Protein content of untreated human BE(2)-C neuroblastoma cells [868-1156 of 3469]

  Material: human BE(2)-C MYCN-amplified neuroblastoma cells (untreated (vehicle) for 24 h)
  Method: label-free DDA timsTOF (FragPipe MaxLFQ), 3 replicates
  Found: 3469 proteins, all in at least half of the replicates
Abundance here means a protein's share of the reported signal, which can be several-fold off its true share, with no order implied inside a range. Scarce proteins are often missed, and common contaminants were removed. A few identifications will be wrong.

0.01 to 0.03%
ATP-binding cassette sub-family C member 11 (ABCC11) [Q96J66]; ATP-binding cassette sub-family F member 1 (ABCF1) [Q8NE71]; Apoptotic chromatin condensation inducer in the nucleus (ACIN1) [Q9UKV3]; Fatty acid CoA ligase Acsl3 (ACSL3) [O95573]; Alpha-centractin (ACTR1A) [P61163]; Alcohol dehydrogenase class-3 (ADH5) [P11766]; Adenylosuccinate lyase (ADSL) [P30566]; Apoptosis-inducing factor 1, mitochondrial (AIFM1) [O95831]; Aminoacyl tRNA synthase complex-interacting multifunctional protein 1 (AIMP1) [Q12904]; A-kinase anchor protein 12 (AKAP12) [Q02952]; Annexin A5 (ANXA5) [P08758]; AP-2 complex subunit beta (AP2B1) [P63010]; AP-2 complex subunit mu (AP2M1) [Q96CW1]; Coatomer subunit delta (ARCN1) [P48444]; ADP-ribosylation factor 4 (ARF4) [P18085]; Actin-related protein 2/3 complex subunit 1A (ARPC1A) [Q92747].
cAMP-regulated phosphoprotein 19 (ARPP19) [P56211]; Asparagine synthetase [glutamine-hydrolyzing] (ASNS) [P08243]; ATPase family AAA domain-containing protein 3A (ATAD3A) [Q9NVI7]; Copper transport protein ATOX1 (ATOX1) [O00244]; ATP synthase F(1) complex subunit delta, mitochondrial (ATP5F1D) [P30049]; ATP synthase F(1) complex subunit epsilon, mitochondrial (ATP5F1E) [P56381]; ATPase inhibitor, mitochondrial (ATP5IF1) [Q9UII2]; V-type proton ATPase subunit H (ATP6V1H) [Q9UI12]; BAG family molecular chaperone regulator 2 (BAG2) [O95816]; BH3-interacting domain death agonist (BID) [P55957]; Biliverdin reductase A (BLVRA) [P53004]; 3'(2'),5'-bisphosphate nucleotidase 1 (BPNT1) [O95861]; eIF5-mimic protein 1 (BZW2) [Q9Y6E2]; Calcium/calmodulin-dependent protein kinase type IV (CAMK4) [Q16566]; Cystathionine beta-synthase (CBS) [P35520]; Chromobox protein homolog 8 (CBX8) [Q9HC52].
Coiled-coil domain-containing protein 43 (CCDC43) [Q96MW1]; CD9 antigen (CD9) [P21926]; Cyclin-dependent kinase 4 (CDK4) [P11802]; Cyclin-dependent kinase inhibitor 2A (CDKN2A) [P42771]; Protein CDV3 homolog (CDV3) [Q9UKY7]; Chromodomain-helicase-DNA-binding protein 1 (CHD1) [O14646]; Charged multivesicular body protein 4b (CHMP4B) [Q9H444]; Cytoskeleton-associated protein 4 (CKAP4) [Q07065]; Methylosome subunit pICln (CLNS1A) [P54105]; Protein canopy homolog 2 (CNPY2) [Q9Y2B0]; Coatomer subunit beta (COPB1) [P53618]; Coatomer subunit epsilon (COPE) [O14579]; COP9 signalosome complex subunit 2 (COPS2) [P61201]; Ubiquinone biosynthesis protein COQ9, mitochondrial (COQ9) [O75208]; Cytochrome c oxidase subunit 7A2, mitochondrial (COX7A2) [P14406]; Copine-3 (CPNE3) [O75131].
Cellular retinoic acid-binding protein 1 (CRABP1) [P29762]; Crk-like protein (CRKL) [P46109]; CTP synthase 1 (CTPS1) [P17812]; Cathepsin D (CTSD) [P07339]; NADH-cytochrome b5 reductase 3 (CYB5R3) [P00387]; Aspartate--tRNA ligase, cytoplasmic (DARS1) [P14868]; Dopamine beta-hydroxylase (DBH) [P09172]; Dolichyl-diphosphooligosaccharide--protein glycosyltransferase 48 kDa subunit (DDOST) [P39656]; ATP-dependent RNA helicase DDX19A (DDX19A) [Q9NUU7]; Probable ATP-dependent RNA helicase DDX46 (DDX46) [Q7L014]; 2-oxoadipate dehydrogenase complex component E1 (DHTKD1) [Q96HY7]; ATP-dependent RNA helicase DHX30 (DHX30) [Q7L2E3]; ATP-dependent DNA/RNA helicase DHX36 (DHX36) [Q9H2U1]; DnaJ homolog subfamily A member 2 (DNAJA2) [O60884]; DnaJ homolog subfamily A member 3, mitochondrial (DNAJA3) [Q96EY1]; DnaJ homolog subfamily B member 1 (DNAJB1) [P25685].
DnaJ homolog subfamily B member 11 (DNAJB11) [Q9UBS4]; DNA (cytosine-5)-methyltransferase 1 (DNMT1) [P26358]; Diphthine methyl ester synthase (DPH5) [Q9H2P9]; Dipeptidyl peptidase 3 (DPP3) [Q9NY33]; D-aminoacyl-tRNA deacylase 1 (DTD1) [Q8TEA8]; Thymidylate kinase (DTYMK) [P23919]; Enoyl-CoA hydratase, mitochondrial (ECHS1) [P30084]; Endothelial differentiation-related factor 1 (EDF1) [O60869]; Early endosome antigen 1 (EEA1) [Q15075]; Eukaryotic translation elongation factor 1 epsilon-1 (EEF1E1) [O43324]; EH domain-containing protein 1 (EHD1) [Q9H4M9]; Eukaryotic translation initiation factor 2A (EIF2A) [Q9BY44]; Eukaryotic translation initiation factor 3 subunit E (EIF3E) [P60228]; Eukaryotic translation initiation factor 3 subunit F (EIF3F) [O00303]; Eukaryotic translation initiation factor 3 subunit K (EIF3K) [Q9UBQ5]; Emerin (EMD) [P50402].
Endoplasmic reticulum resident protein 44 (ERP44) [Q9BS26]; Exosome complex component RRP45 (EXOSC9) [Q06265]; FAS-associated factor 2 (FAF2) [Q96CS3]; Protein FAM98B (FAM98B) [Q52LJ0]; F-box only protein 22 (FBXO22) [Q8NEZ5]; Flap endonuclease 1 (FEN1) [P39748]; Four and a half LIM domains protein 1 (FHL1) [Q13642]; Peptidyl-prolyl cis-trans isomerase FKBP5 (FKBP5) [Q13451]; Filamin-C (FLNC) [Q14315]; RNA-binding protein FXR1 (FXR1) [P51114]; GTPase-activating protein and VPS9 domain-containing protein 1 (GAPVD1) [Q14C86]; Elongation factor G, mitochondrial (GFM1) [Q96RP9]; Glutamine--fructose-6-phosphate aminotransferase [isomerizing] 1 (GFPT1) [Q06210]; Gamma-glutamylcyclotransferase (GGCT) [O75223]; Golgi apparatus protein 1 (GLG1) [Q92896]; Guanine nucleotide-binding protein G(s) subunit alpha isoforms short (GNAS) [P63092].
COP9 signalosome complex subunit 1 (GPS1) [Q13098]; GrpE protein homolog 1, mitochondrial (GRPEL1) [Q9HAV7]; Glutathione S-transferase Mu 2 (GSTM2) [P28161]; Glutathione S-transferase theta-2 (GSTT2) [P0CG29]; General transcription factor IIF subunit 2 (GTF2F2) [P13984]; GTP-binding protein 1 (GTPBP1) [O00178]; Histone H2A type 2-B (H2AC21) [Q8IUE6]; Histone H3.1 (H3C1) [P68431]; Hydroxyacyl-coenzyme A dehydrogenase, mitochondrial (HADH) [Q16836]; Histone acetyltransferase type B catalytic subunit (HAT1) [O14929]; Host cell factor 1 (HCFC1) [P51610]; Hexokinase-1 (HK1) [P19367]; Non-histone chromosomal protein HMG-17 (HMGN2) [P05204]; Heme oxygenase 2 (HMOX2) [P30519]; Very-long-chain 3-oxoacyl-CoA reductase (HSD17B12) [Q53GQ0]; Isoleucine--tRNA ligase, cytoplasmic (IARS1) [P41252].
Isocitrate dehydrogenase [NAD] subunit beta, mitochondrial (IDH3B) [O43837]; Importin-8 (IPO8) [O15397]; Lysine-specific histone demethylase 1A (KDM1A) [O60341]; Kinesin-like protein KIF1B (KIF1B) [O60333]; Kinesin-like protein KIF21A (KIF21A) [Q7Z4S6]; Kinesin light chain 1 (KLC1) [Q07866]; Importin subunit alpha-4 (KPNA3) [O00505]; Glutathione S-transferase LANCL1 (LANCL1) [O43813]; La-related protein 1 (LARP1) [Q6PKG0]; LIM domain and actin-binding protein 1 (LIMA1) [Q9UHB6]; LIM and calponin homology domains-containing protein 1 (LIMCH1) [Q9UPQ0]; LIM domain-containing protein 2 (LIMD2) [Q9BT23]; Protein lin-7 homolog C (LIN7C) [Q9NUP9]; Leucine-rich repeat-containing protein 47 (LRRC47) [Q8N1G4]; U6 snRNA-associated Sm-like protein LSm1 (LSM1) [O15116]; U6 snRNA-associated Sm-like protein LSm2 (LSM2) [Q9Y333].
U6 snRNA-associated Sm-like protein LSm4 (LSM4) [Q9Y4Z0]; Luc7-like protein 3 (LUC7L3) [O95232]; Tyrosine-protein kinase Lyn (LYN) [P07948]; Microtubule-associated protein 2 (MAP2) [P11137]; MARCKS-related protein (MARCKSL1) [P49006]; Muscleblind-like protein 1 (MBNL1) [Q9NR56]; Malignant T-cell-amplified sequence 1 (MCTS1) [Q9ULC4]; Proliferation marker protein Ki-67 (MKI67) [P46013]; 3-mercaptopyruvate sulfurtransferase (MPST) [P25325]; MORF4 family-associated protein 1 (MRFAP1) [Q9Y605]; Large ribosomal subunit protein uL15m (MRPL15) [Q9P015]; Large ribosomal subunit protein bL28m (MRPL28) [Q13084]; Large ribosomal subunit protein mL43 (MRPL43) [Q8N983]; Large ribosomal subunit protein mL46 (MRPL46) [Q9H2W6]; Large ribosomal subunit protein mL50 (MRPL50) [Q8N5N7]; DNA mismatch repair protein Msh2 (MSH2) [P43246].
Metastasis-associated protein MTA2 (MTA2) [O94776]; Protein LYRIC (MTDH) [Q86UE4]; Bifunctional methylenetetrahydrofolate dehydrogenase/cyclohydrolase, mitochondrial (MTHFD2) [P13995]; Exosome RNA helicase MTR4 (MTREX) [P42285]; Myelin expression factor 2 (MYEF2) [Q9P2K5]; MYG1 exonuclease (MYG1) [Q9HB07]; N-alpha-acetyltransferase 15, NatA auxiliary subunit (NAA15) [Q9BXJ9]; Alpha-soluble NSF attachment protein (NAPA) [P54920]; Nuclear cap-binding protein subunit 1 (NCBP1) [Q09161]; Protein NDRG3 (NDRG3) [Q9UGV2]; Cytochrome c oxidase subunit NDUFA4 (NDUFA4) [O00483]; NADH dehydrogenase [ubiquinone] 1 beta subcomplex subunit 10 (NDUFB10) [O96000]; NADH dehydrogenase [ubiquinone] iron-sulfur protein 8, mitochondrial (NDUFS8) [O00217]; NADH dehydrogenase [ubiquinone] flavoprotein 1, mitochondrial (NDUFV1) [P49821]; Neurofilament light polypeptide (NEFL) [P07196]; Neudesin (NENF) [Q9UMX5].
Protein NipSnap homolog 2 (NIPSNAP2) [O75323]; Neurolysin, mitochondrial (NLN) [Q9BYT8]; 28S rRNA (cytosine(4447)-C(5))-methyltransferase (NOP2) [P46087]; Nucleolar protein 56 (NOP56) [O00567]; Nucleolar protein 58 (NOP58) [Q9Y2X3]; Sterol-4-alpha-carboxylate 3-dehydrogenase, decarboxylating (NSDHL) [Q15738]; NSFL1 cofactor p47 (NSFL1C) [Q9UNZ2]; Nuclear pore complex protein Nup155 (NUP155) [O75694]; Nuclear pore complex protein Nup88 (NUP88) [Q99567]; Nuclear pore complex protein Nup93 (NUP93) [Q8N1F7]; UDP-N-acetylglucosamine--peptide N-acetylglucosaminyltransferase 110 kDa subunit (OGT) [O15294]; Obg-like ATPase 1 (OLA1) [Q9NTK5]; Polyadenylate-binding protein 2 (PABPN1) [Q86U42]; RNA polymerase II-associated factor 1 homolog (PAF1) [Q8N7H5]; Platelet-activating factor acetylhydrolase IB subunit beta (PAFAH1B1) [P43034]; Protein polybromo-1 (PBRM1) [Q86U86].
Programmed cell death protein 4 (PDCD4) [Q53EL6]; Pyruvate dehydrogenase E1 component subunit beta, mitochondrial (PDHB) [P11177]; Prefoldin subunit 4 (PFDN4) [Q9NQP4]; Prefoldin subunit 5 (PFDN5) [Q99471]; Prefoldin subunit 6 (PFDN6) [O15212]; PIH1 domain-containing protein 1 (PIH1D1) [Q9NWS0]; Pyridoxal phosphate homeostasis protein (PLPBP) [O94903]; Mitochondrial-processing peptidase subunit beta (PMPCB) [O75439]; DNA-directed RNA polymerase III subunit RPC1 (POLR3A) [O14802]; Ribonucleases P/MRP protein subunit POP1 (POP1) [Q99575]; NADPH--cytochrome P450 reductase (POR) [P16435]; Amidophosphoribosyltransferase (PPAT) [Q06203]; Protein phosphatase methylesterase 1 (PPME1) [Q9Y570]; Serine/threonine-protein phosphatase PP1-alpha catalytic subunit (PPP1CA) [P62136]; Protein phosphatase 1 regulatory subunit 14B (PPP1R14B) [Q96C90]; Serine/threonine-protein phosphatase 4 catalytic subunit (PPP4C) [P60510].
Serine/threonine-protein phosphatase 5 (PPP5C) [P53041]; Prolyl endopeptidase (PREP) [P48147]; cAMP-dependent protein kinase type II-alpha regulatory subunit (PRKAR2A) [P13861]; cAMP-dependent protein kinase type II-beta regulatory subunit (PRKAR2B) [P31323]; U4/U6 small nuclear ribonucleoprotein Prp3 (PRPF3) [O43395]; Ribose-phosphate pyrophosphokinase 1 (PRPS1) [P60891]; 26S proteasome regulatory subunit 4 (PSMC1) [P62191]; 26S proteasome non-ATPase regulatory subunit 12 (PSMD12) [O00232]; 26S proteasome non-ATPase regulatory subunit 4 (PSMD4) [P55036]; 26S proteasome non-ATPase regulatory subunit 7 (PSMD7) [P51665]; Proteasome activator complex subunit 1 (PSME1) [Q06323]; Proteasome activator complex subunit 2 (PSME2) [Q9UL46]; Proteasome assembly chaperone 1 (PSMG1) [O95456]; Pseudouridylate synthase 7 homolog (PUS7) [Q96PZ0]; Periodic tryptophan protein 1 homolog (PWP1) [Q13610]; Glycogen phosphorylase, brain form (PYGB) [P11216].
Ras-related protein Rab-10 (RAB10) [P61026]; Ras-related protein Rab-2A (RAB2A) [P61019]; Ras-related protein Rab-3C (RAB3C) [Q96E17]; Ras-related protein Rab-5C (RAB5C) [P51148]; Rap1 GTPase-GDP dissociation stimulator 1 (RAP1GDS1) [P52306]; Arginine--tRNA ligase, cytoplasmic (RARS1) [P54136]; Probable RNA-binding protein 19 (RBM19) [Q9Y4C8]; E3 ubiquitin-protein ligase RBX1 (RBX1) [P62877]; Ribonuclease inhibitor (RNH1) [P13489]; Dolichyl-diphosphooligosaccharide--protein glycosyltransferase subunit 2 (RPN2) [P04844]; Ribosomal RNA processing protein 1 homolog B (RRP1B) [Q14684]; Ribosome biogenesis regulatory protein homolog (RRS1) [Q15050]; RWD domain-containing protein 1 (RWDD1) [Q9H446]; Ribosome maturation protein SBDS (SBDS) [Q9Y3A5]; Secretory carrier-associated membrane protein 1 (SCAMP1) [O15126]; Secretory carrier-associated membrane protein 3 (SCAMP3) [O14828].
Vesicle-trafficking protein SEC22b (SEC22B) [O75396]; SEC23-interacting protein (SEC23IP) [Q9Y6Y8]; Protein transport protein Sec24C (SEC24C) [P53992]; Protein transport protein Sec31A (SEC31A) [O94979]; Selenide, water dikinase 1 (SEPHS1) [P49903]; Septin-6 (SEPTIN6) [Q14141]; Endophilin-A2 (SH3GL1) [Q99961]; S-phase kinase-associated protein 2 (SKP2) [Q13309]; Neutral amino acid transporter B(0) (SLC1A5) [Q15758]; Electrogenic aspartate/glutamate antiporter SLC25A13, mitochondrial (SLC25A13) [Q9UJS0]; SAFB-like transcription modulator (SLTM) [Q9NWH9]; Small acidic protein (SMAP) [O00193]; SWI/SNF-related matrix-associated actin-dependent regulator of chromatin subfamily A member 4 (SMARCA4) [P51532]; Structural maintenance of chromosomes protein 3 (SMC3) [Q9UQE7]; U1 small nuclear ribonucleoprotein A (SNRPA) [P09012]; U2 small nuclear ribonucleoprotein B'' (SNRPB2) [P08579].
Small nuclear ribonucleoprotein E (SNRPE) [P62304]; SNW domain-containing protein 1 (SNW1) [Q13573]; Sorting nexin-2 (SNX2) [O60749]; Spartin (SPART) [Q8N0X7]; Spectrin beta chain, non-erythrocytic 2 (SPTBN2) [O15020]; Spermidine synthase (SRM) [P19623]; Signal recognition particle subunit SRP72 (SRP72) [O76094]; SRSF protein kinase 1 (SRPK1) [Q96SB4]; Serrate RNA effector molecule homolog (SRRT) [Q9BXP5]; Serine/arginine-rich splicing factor 11 (SRSF11) [Q05519]; Translocon-associated protein subunit delta (SSR4) [P51571]; Stomatin-like protein 2, mitochondrial (STOML2) [Q9UJZ1]; Succinate--CoA ligase [ADP-forming] subunit beta, mitochondrial (SUCLA2) [Q9P2R7]; Synaptopodin-2 (SYNPO2) [Q9UMS6]; Synaptophysin (SYP) [P08247]; Deoxyribonuclease TATDN1 (TATDN1) [Q6P1N9].
Tubulin-folding cofactor B (TBCB) [Q99426]; Transcription elongation factor A protein 1 (TCEA1) [P23193]; Transcription elongation regulator 1 (TCERG1) [O14776]; Transcription factor A, mitochondrial (TFAM) [Q00059]; Thymocyte nuclear protein 1 (THYN1) [Q9P016]; TIR domain-containing adapter molecule 2 (TICAM2) [Q86XR7]; Mitochondrial import inner membrane translocase subunit Tim10 (TIMM10) [P62072]; Talin-1 (TLN1) [Q9Y490]; Thioredoxin-related transmembrane protein 1 (TMX1) [Q9H3N1]; Transportin-1 (TNPO1) [Q92973]; Mitochondrial import receptor subunit TOM70 (TOMM70) [O94826]; Tropomyosin beta chain (TPM2) [P07951]; Translin (TSN) [Q15631]; Tubulin beta-6 chain (TUBB6) [Q9BUF5]; Thioredoxin domain-containing protein 17 (TXNDC17) [Q9BRA2]; NEDD8-activating enzyme E1 catalytic subunit (UBA3) [Q8TBC4].
Ubiquitin-conjugating enzyme E2 C (UBE2C) [O00762]; Ubiquitin-conjugating enzyme E2 K (UBE2K) [P61086]; Ubiquitin-conjugating enzyme E2 S (UBE2S) [Q16763]; Ubiquilin-4 (UBQLN4) [Q9NRR5]; Ubiquitin carboxyl-terminal hydrolase isozyme L3 (UCHL3) [P15374]; Regulator of nonsense transcripts 1 (UPF1) [Q92900]; Ubiquitin carboxyl-terminal hydrolase 14 (USP14) [P54578]; Vesicle-associated membrane protein-associated protein A (VAPA) [Q9P0L0]; Prefoldin subunit 3 (VBP1) [P61758]; Vinculin (VCL) [P18206]; WD repeat-containing protein 1 (WDR1) [O75083]; WD repeat-containing protein 3 (WDR3) [Q9UNX4]; Exportin-5 (XPO5) [Q9HAV4]; 5'-3' exoribonuclease 2 (XRN2) [Q9H0D6]; Protein YAE1 homolog (YAE1) [Q9NRH1]; Tyrosine--tRNA ligase, cytoplasmic (YARS1) [P54577].
Zyxin (ZYX) [Q15942].